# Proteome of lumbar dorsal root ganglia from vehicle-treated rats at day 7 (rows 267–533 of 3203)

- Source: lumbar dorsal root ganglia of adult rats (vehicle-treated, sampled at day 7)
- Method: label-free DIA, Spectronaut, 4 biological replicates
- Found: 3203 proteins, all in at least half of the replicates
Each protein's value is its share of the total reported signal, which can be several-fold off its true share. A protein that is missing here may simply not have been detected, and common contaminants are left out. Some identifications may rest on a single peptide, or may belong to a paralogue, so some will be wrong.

267. Rpl27	0.068%
268. Col15a1	0.068%
269. Dtnb	0.068%
270. Atp5mf	0.067%
271. Vat1	0.067%
272. Rplp1	0.066%
273. Rpl14	0.066%
274. Vdac2	0.066%
275. Arhgap17	0.066%
276. Fabp3	0.066%
277. Idh3a	0.066%
278. Itgb4	0.066%
279. Map1a	0.066%
280. Usp5	0.065%
281. Rpl23a	0.065%
282. Gnai2	0.064%
283. Uncharacterized protein (M0R6W5)	0.064%
284. Cct4	0.064%
285. Cycs	0.064%
286. Nsf	0.064%
287. Ttr	0.064%
288. Rps15a	0.064%
289. Ppp2r1a	0.063%
290. Atp5me	0.063%
291. Col28a1	0.063%
292. Dars1	0.063%
293. Ddah2	0.063%
294. Fn1	0.063%
295. Lama4	0.063%
296. Vat1l	0.062%
297. Snca	0.062%
298. Atp5f1d	0.062%
299. Csrp1	0.062%
300. Acot7	0.061%
301. Bgn	0.061%
302. Cox6c2	0.061%
303. Fabp7	0.061%
304. Nid2	0.061%
305. Ppib	0.06%
306. Apoh	0.06%
307. Yars	0.06%
308. Abce1	0.06%
309. Vdac3	0.06%
310. Hspe1	0.06%
311. Atp1a2	0.059%
312. Hmgcs1	0.059%
313. Rps6	0.059%
314. Rap1gds1	0.058%
315. Hspa4	0.058%
316. Rufy3	0.058%
317. Rpl30	0.058%
318. Arf1	0.058%
319. Hnrnpa1	0.058%
320. Gdi1	0.057%
321. Pfn2	0.057%
322. Naca	0.057%
323. Etfb	0.057%
324. Tln1	0.057%
325. S100a10	0.057%
326. Capzb	0.057%
327. Myl12b	0.057%
328. Slc25a12	0.057%
329. P4hb	0.057%
330. Anxa4	0.057%
331. Ndufb11	0.056%
332. Hp	0.056%
333. Acadl	0.056%
334. Anxa1	0.056%
335. Rhoa	0.056%
336. Dpysl5	0.056%
337. Eno2	0.055%
338. Ig kappa chain C region, A allele (P01836)	0.055%
339. Srsf1	0.055%
340. Myh11	0.055%
341. Ddx3x	0.054%
342. Cbr1	0.054%
343. Kbtbd3	0.054%
344. Atp5f1c	0.053%
345. Ctsb	0.053%
346. Cat	0.053%
347. Cct6a	0.053%
348. Rps19	0.053%
349. Ube2n	0.053%
350. Gsn	0.053%
351. Ndufb3	0.053%
352. Rab2a	0.053%
353. Hnrnpa3	0.053%
354. Itga6	0.052%
355. Hnrnpm	0.052%
356. Dlat	0.052%
357. Actr1a	0.052%
358. Cct7	0.052%
359. Taldo1	0.052%
360. Scrn1	0.052%
361. Slc4a1	0.052%
362. Dld	0.052%
363. Capg	0.052%
364. Rpl18a	0.051%
365. Aldh6a1	0.05%
366. ES1 protein homolog, mitochondrial (P56571)	0.05%
367. Rpl6	0.05%
368. Rpn2	0.05%
369. Col5a3	0.05%
370. Rpl36	0.05%
371. 60S ribosomal protein L21 (D3Z9G3)	0.05%
372. Cp	0.049%
373. Msn	0.049%
374. Rps20	0.049%
375. Tcp1	0.049%
376. Srsf2	0.049%
377. Hyou1	0.049%
378. Rab5a	0.049%
379. Gpi	0.049%
380. Erp29	0.049%
381. Etfa	0.049%
382. Srsf7	0.049%
383. Lasp1	0.048%
384. LOC100911576	0.048%
385. Abat	0.048%
386. Bsg	0.048%
387. Pgd	0.048%
388. Akr1a1	0.048%
389. Iars	0.048%
390. Fkbp3	0.048%
391. Rab1A	0.047%
392. Rars1	0.047%
393. Fbxo2	0.047%
394. Rpl17	0.047%
395. Rpl10a	0.047%
396. Ppp3ca	0.047%
397. Lancl1	0.047%
398. Phb2	0.047%
399. Pls3	0.047%
400. Hspa2	0.047%
401. Asrgl1	0.047%
402. Myo1c	0.046%
403. Vapa	0.046%
404. Col18a1	0.046%
405. Add1	0.046%
406. Uqcrc2	0.046%
407. H2az1	0.046%
408. Oat	0.046%
409. Dad1	0.046%
410. Sucla2	0.046%
411. Acaa2	0.046%
412. Atp6v1b2	0.046%
413. Ndufa7	0.046%
414. Rpl38	0.045%
415. Map2	0.045%
416. Ssr1	0.045%
417. Hsph1	0.045%
418. Serpinb6a	0.045%
419. Ogdh	0.045%
420. Dbi	0.045%
421. Rps11	0.045%
422. Purb	0.045%
423. Ube2v2	0.045%
424. Col6a6	0.045%
425. Ces1c	0.045%
426. Idh1	0.044%
427. Ak1	0.044%
428. Rap1a	0.044%
429. Mug1	0.044%
430. Tecr	0.044%
431. Hsd17b4	0.044%
432. Cct5	0.044%
433. Ptges3	0.044%
434. Crp	0.044%
435. Arpc4	0.043%
436. Rpl10	0.043%
437. Ap1b1	0.043%
438. Sccpdh	0.043%
439. Gnb1	0.043%
440. Serpinc1	0.043%
441. Actr3	0.043%
442. Cap1	0.043%
443. Hebp2	0.042%
444. Dmd	0.042%
445. Dynll2	0.042%
446. Cse1l	0.042%
447. Phb1	0.042%
448. Uqcrc1	0.042%
449. Ddx17	0.042%
450. Rpl23	0.042%
451. Snd1	0.042%
452. Ehd2	0.042%
453. Ndufb10	0.042%
454. Cox6b1	0.042%
455. Gda	0.042%
456. Lmnb1	0.042%
457. Aqp1	0.042%
458. Farsb	0.042%
459. Mif	0.041%
460. Hmgcs2	0.041%
461. Prdx3	0.041%
462. Plg	0.041%
463. Ncl	0.041%
464. Atp6v1a	0.041%
465. Hnrnph1	0.041%
466. Gstm1	0.041%
467. Fkbp2	0.041%
468. Arf4	0.04%
469. Lxn	0.04%
470. Hnrnpl	0.04%
471. Clk2	0.04%
472. Lars	0.04%
473. Npm1	0.04%
474. Rps23	0.04%
475. Hsd17b10	0.04%
476. Dctn1	0.04%
477. Rpl3	0.039%
478. Capn2	0.039%
479. Psma7	0.039%
480. Pdia4	0.039%
481. Pdcd6ip	0.039%
482. Gnb2	0.039%
483. Pllp	0.039%
484. Lrrc59	0.039%
485. Atp1b3	0.039%
486. Tgm2	0.039%
487. Fh	0.038%
488. Ndufv1	0.038%
489. Apod	0.038%
490. Golgin A3 (D3ZLD5)	0.038%
491. Ywhaq	0.038%
492. Elavl2	0.038%
493. Cand1	0.038%
494. Tppp3	0.038%
495. Rras	0.038%
496. Rnh1	0.038%
497. Hnrnpd	0.038%
498. Klc1	0.038%
499. Rpl9	0.038%
500. Actn4	0.038%
501. Acp1	0.038%
502. Gmfb	0.038%
503. Septin2	0.037%
504. Myh10	0.037%
505. Rps7	0.037%
506. Aimp1	0.037%
507. Scp2	0.037%
508. Ssr4	0.037%
509. Copb2	0.037%
510. Nacad	0.037%
511. Pfkp	0.037%
512. Col12a1	0.037%
513. Eif2s1	0.037%
514. Ube2d3/Ube2d2	0.037%
515. Acsbg1	0.037%
516. Kars1	0.036%
517. Cndp2	0.036%
518. Rpl5	0.036%
519. Mlec	0.036%
520. Apoo	0.036%
521. Ca1	0.036%
522. Tpm1	0.036%
523. Dstn	0.036%
524. Gsk3b	0.036%
525. Sfpq	0.036%
526. Tmpo	0.036%
527. Hdlbp	0.036%
528. Acot1	0.036%
529. Atic	0.036%
530. Rpl15	0.036%
531. Maob	0.036%
532. Ddah1	0.035%
533. Pfkm	0.035%